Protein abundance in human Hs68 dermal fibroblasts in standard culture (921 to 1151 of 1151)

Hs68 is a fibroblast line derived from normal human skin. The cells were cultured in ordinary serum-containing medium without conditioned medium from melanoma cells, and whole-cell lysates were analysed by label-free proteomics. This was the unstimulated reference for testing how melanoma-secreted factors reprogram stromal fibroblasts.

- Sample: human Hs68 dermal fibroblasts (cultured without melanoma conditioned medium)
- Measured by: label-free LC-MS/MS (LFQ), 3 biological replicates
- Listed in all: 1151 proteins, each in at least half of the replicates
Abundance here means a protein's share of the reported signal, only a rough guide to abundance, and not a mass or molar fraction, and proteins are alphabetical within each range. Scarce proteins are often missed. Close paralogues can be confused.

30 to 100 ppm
- ACSL3 Fatty acid CoA ligase Acsl3
- AIP AH receptor-interacting protein
- ARL1 ADP-ribosylation factor-like protein 1
- ATP6V1C1 V-type proton ATPase subunit C 1
- BAG3 BAG family molecular chaperone regulator 3
- BID BH3-interacting domain death agonist
- CBX3 Chromobox protein homolog 3
- CHMP1A Charged multivesicular body protein 1a
- COPG1 Coatomer subunit gamma-1
- CRYAB Alpha-crystallin B chain
- CYFIP1 Cytoplasmic FMR1-interacting protein 1
- DPYSL3 Dihydropyrimidinase-related protein 3
- DTYMK Thymidylate kinase
- EIF2S1 Eukaryotic translation initiation factor 2 subunit 1
- EIF3H Eukaryotic translation initiation factor 3 subunit H
- EIF4A2 Eukaryotic initiation factor 4A-II
- EIF4E Eukaryotic translation initiation factor 4E
- ESYT1 Extended synaptotagmin-1
- FAM114A1 Protein NOXP20
- FIS1 Mitochondrial fission 1 protein
- GAMT Guanidinoacetate N-methyltransferase
- GMPPA Mannose-1-phosphate guanylyltransferase regulatory subunit alpha
- GPX1 Glutathione peroxidase 1
- GSTK1 Glutathione S-transferase kappa 1
- H6PD GDH/6PGL endoplasmic bifunctional protein
- HGS Hepatocyte growth factor-regulated tyrosine kinase substrate
- HNRNPA3 Heterogeneous nuclear ribonucleoprotein A3
- HNRNPF Heterogeneous nuclear ribonucleoprotein F
- HSPBP1 Hsp70-binding protein 1
- LXN Latexin
- MOB1A/MOB1B MOB kinase activator 1A
- MYG1 MYG1 exonuclease
- NEDD8 Ubiquitin-like protein NEDD8
- NPC2 NPC intracellular cholesterol transporter 2
- PICALM Phosphatidylinositol-binding clathrin assembly protein
- PIN4 Peptidyl-prolyl cis-trans isomerase NIMA-interacting 4
- PRDX3 Thioredoxin-dependent peroxide reductase, mitochondrial
- PRKAR2A cAMP-dependent protein kinase type II-alpha regulatory subunit
- PSMF1 Proteasome inhibitor PI31 subunit
- PTMA Prothymosin alpha
- PYM1 Partner of Y14 and mago
- QSOX1 Sulfhydryl oxidase 1
- RAB2A/RAB2B Ras-related protein Rab-2A
- RABGGTA Geranylgeranyl transferase type-2 subunit alpha
- RPL27 Large ribosomal subunit protein eL27
- RPS17 Small ribosomal subunit protein eS17
- RTCA RNA 3'-terminal phosphate cyclase
- SBSN Suprabasin
- SERPINB8 Serpin B8
- SOD2 Superoxide dismutase [Mn], mitochondrial
- STAM Signal transducing adapter molecule 1
- TBCE Tubulin-specific chaperone E
- TIAL1 Nucleolysin TIAR
- TMEM263 Transmembrane protein 263
- TMOD3 Tropomodulin-3
- TTLL12 Tubulin--tyrosine ligase-like protein 12
- UBLCP1 Ubiquitin-like domain-containing CTD phosphatase 1

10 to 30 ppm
- AASDHPPT L-aminoadipate-semialdehyde dehydrogenase-phosphopantetheinyl transferase
- ACO2 Aconitate hydratase, mitochondrial
- ACTR1B Beta-centractin
- ACYP2 Acylphosphatase-2
- ADIRF Adipogenesis regulatory factor
- ADPRS ADP-ribosylhydrolase ARH3
- AGA N(4)-(beta-N-acetylglucosaminyl)-L-asparaginase
- ALAD Delta-aminolevulinic acid dehydratase
- AMPD3 AMP deaminase 3
- APPL2 DCC-interacting protein 13-beta
- ARL6IP5 PRA1 family protein 3
- ARL8B/ARL8A ADP-ribosylation factor-like protein 8B
- ATP1A1 Sodium/potassium-transporting ATPase subunit alpha-1
- ATP2B4 Plasma membrane calcium-transporting ATPase 4
- BCAT1 Branched-chain-amino-acid aminotransferase, cytosolic
- BIN1 Myc box-dependent-interacting protein 1
- BROX BRO1 domain-containing protein BROX
- C11orf54 Ester hydrolase C11orf54
- C1QTNF3 Complement C1q tumor necrosis factor-related protein 3
- CIRBP Cold-inducible RNA-binding protein
- CNBP CCHC-type zinc finger nucleic acid binding protein
- COMMD8 COMM domain-containing protein 8
- COPB1 Coatomer subunit beta
- COPZ1 Coatomer subunit zeta-1
- CRYZ Quinone oxidoreductase
- CSK Tyrosine-protein kinase CSK
- CUL3 Cullin-3
- CYRIB CYFIP-related Rac1 interactor B
- DCPS m7GpppX diphosphatase
- DDX3X/DDX3Y ATP-dependent RNA helicase DDX3X
- DDX5 Probable ATP-dependent RNA helicase DDX5
- DERA Deoxyribose-phosphate aldolase
- DFFA DNA fragmentation factor subunit alpha
- DKK1 Dickkopf-related protein 1
- DLGAP4 Disks large-associated protein 4
- DNAJB1 DnaJ homolog subfamily B member 1
- DPP9 Dipeptidyl peptidase 9
- EEF1E1 Eukaryotic translation elongation factor 1 epsilon-1
- EFHD1 EF-hand domain-containing protein D1
- EFHD2 EF-hand domain-containing protein D2
- EFL1 Elongation factor-like GTPase 1
- EIF3A Eukaryotic translation initiation factor 3 subunit A
- EIF3E Eukaryotic translation initiation factor 3 subunit E
- EIF4G1 Eukaryotic translation initiation factor 4 gamma 1
- ENOPH1 Enolase-phosphatase E1
- ERC1 ELKS/Rab6-interacting/CAST family member 1
- FAM120A Constitutive coactivator of PPAR-gamma-like protein 1
- FN1 Fibronectin
- FNTA Protein farnesyltransferase/geranylgeranyltransferase type-1 subunit alpha
- GALE UDP-glucose 4-epimerase
- GALNT2 Polypeptide N-acetylgalactosaminyltransferase 2
- GLS Glutaminase kidney isoform, mitochondrial
- GNAI2 Guanine nucleotide-binding protein G(i) subunit alpha-2
- GOT2 Aspartate aminotransferase, mitochondrial
- GRN Progranulin
- GSTT2B/GSTT2 Glutathione S-transferase theta-2B
- GUK1 Guanylate kinase
- H1-5 Histone H1.5
- HEBP1 Heme-binding protein 1
- HLA-C HLA class I histocompatibility antigen, C alpha chain
- HNRNPU Heterogeneous nuclear ribonucleoprotein U
- HPCAL1 Hippocalcin-like protein 1
- HSPA9 Stress-70 protein, mitochondrial
- HSPB7 Heat shock protein beta-7
- HUWE1 E3 ubiquitin-protein ligase HUWE1
- IAH1 Isoamyl acetate-hydrolyzing esterase 1 homolog
- IDE Insulin-degrading enzyme
- IDH2 Isocitrate dehydrogenase [NADP], mitochondrial
- IPO7 Importin-7
- IRGQ Immunity-related GTPase family Q protein
- KHSRP Far upstream element-binding protein 2
- L3HYPDH Trans-3-hydroxy-L-proline dehydratase
- LAMP2 Lysosome-associated membrane glycoprotein 2
- LANCL1 Glutathione S-transferase LANCL1
- LIMA1 LIM domain and actin-binding protein 1
- LMOD1 Leiomodin-1
- LYPLA1 Acyl-protein thioesterase 1
- MAP1A Microtubule-associated protein 1A
- METAP2 Methionine aminopeptidase 2
- MINPP1 Multiple inositol polyphosphate phosphatase 1
- MPI Mannose-6-phosphate isomerase
- MPST 3-mercaptopyruvate sulfurtransferase
- MRC2 C-type mannose receptor 2
- MTDH Protein LYRIC
- NCL Nucleolin
- OGA Protein O-GlcNAcase
- OPTN Optineurin
- PARP1 Poly [ADP-ribose] polymerase 1
- PCYOX1 Prenylcysteine oxidase 1
- PCYT2 Ethanolamine-phosphate cytidylyltransferase
- PEF1 Peflin
- PGP Glycerol-3-phosphate phosphatase
- PGRMC2 Membrane-associated progesterone receptor component 2
- PIP Prolactin-inducible protein
- PNPO Pyridoxine-5'-phosphate oxidase
- PPP1CA Serine/threonine-protein phosphatase PP1-alpha catalytic subunit
- PPP1R14B/LIMK2 Protein phosphatase 1 regulatory subunit 14B
- PPP2R5D Serine/threonine-protein phosphatase 2A 56 kDa regulatory subunit delta isoform
- PSMB8 Proteasome subunit beta type-8
- PSMG1 Proteasome assembly chaperone 1
- PURA Transcriptional activator protein Pur-alpha
- RAB10 Ras-related protein Rab-10
- RAB21 Ras-related protein Rab-21
- RAI14 Ankycorbin
- RER1 Protein RER1
- RMDN1 Regulator of microtubule dynamics protein 1
- RO60 RNA-binding protein RO60
- RPA3 Replication protein A 14 kDa subunit
- RPE/RPEL1 Ribulose-phosphate 3-epimerase
- RPL13A Large ribosomal subunit protein uL13
- RPL36A Large ribosomal subunit protein eL42
- RPN2 Dolichyl-diphosphooligosaccharide--protein glycosyltransferase subunit 2
- RPS24 Small ribosomal subunit protein eS24
- RPS6KA3 Ribosomal protein S6 kinase alpha-3
- SEC24A Protein transport protein Sec24A
- SEMA3C Semaphorin-3C
- SF3A2 Splicing factor 3A subunit 2
- SKP1 S-phase kinase-associated protein 1
- SLC16A3 Monocarboxylate transporter 4
- SLC3A2 Amino acid transporter heavy chain SLC3A2
- SNX1 Sorting nexin-1
- SPAG9 C-Jun-amino-terminal kinase-interacting protein 4
- STT3A Dolichyl-diphosphooligosaccharide--protein glycosyltransferase subunit STT3A
- STX12 Syntaxin-12
- TFPI2 Tissue factor pathway inhibitor 2
- THOP1 Thimet oligopeptidase
- TMX1 Thioredoxin-related transmembrane protein 1
- TMX3 Protein disulfide-isomerase TMX3
- TOM1 Target of Myb1 membrane trafficking protein
- TRIP6 Thyroid receptor-interacting protein 6
- TRMT112 Multifunctional methyltransferase subunit TRM112-like protein
- TTC38 Tetratricopeptide repeat protein 38
- TUBB2A Tubulin beta-2A chain
- TUBB3 Tubulin beta-3 chain
- U2AF2 Splicing factor U2AF 65 kDa subunit
- UBA2 SUMO-activating enzyme subunit 2
- UBFD1 Ubiquitin domain-containing protein UBFD1
- UFC1 Ubiquitin-fold modifier-conjugating enzyme 1
- UFD1 Ubiquitin recognition factor in ER-associated degradation protein 1
- UMPS Uridine 5'-monophosphate synthase
- UPF1 Regulator of nonsense transcripts 1
- USP7 Ubiquitin carboxyl-terminal hydrolase 7
- VPS35L VPS35 endosomal protein-sorting factor-like
- XPOT Exportin-T

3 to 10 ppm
- ACAP2 Arf-GAP with coiled-coil, ANK repeat and PH domain-containing protein 2
- AIMP2 Aminoacyl tRNA synthase complex-interacting multifunctional protein 2
- AKT1 RAC-alpha serine/threonine-protein kinase
- ANKFY1 Rabankyrin-5
- ARFIP1 Arfaptin-1
- CASP6 Caspase-6
- CCDC22 Coiled-coil domain-containing protein 22
- CCDC93 Coiled-coil domain-containing protein 93
- COL8A1 Collagen alpha-1(VIII) chain
- COMMD3 COMM domain-containing protein 3
- DCUN1D1/DCUN1D2 DCN1-like protein 1
- EGLN1/EGLN3 Egl nine homolog 1
- FLII Protein flightless-1 homolog
- GOLIM4 Golgi integral membrane protein 4
- IDI1 Isopentenyl-diphosphate Delta-isomerase 1
- LRP1 Prolow-density lipoprotein receptor-related protein 1
- LSM6 U6 snRNA-associated Sm-like protein LSm6
- MAN2B2 Epididymis-specific alpha-mannosidase
- MGLL Monoglyceride lipase
- MON2 Protein MON2 homolog
- NCDN Neurochondrin
- NIT1 Deaminated glutathione amidase
- OVCA2 Esterase OVCA2
- PTPN23 Tyrosine-protein phosphatase non-receptor type 23
- RFC4 Replication factor C subunit 4
- SLC1A5 Neutral amino acid transporter B(0)
- SNX6 Sorting nexin-6
- SSBP1 Single-stranded DNA-binding protein, mitochondrial
- TRNT1 CCA tRNA nucleotidyltransferase 1, mitochondrial
- TUBB6 Tubulin beta-6 chain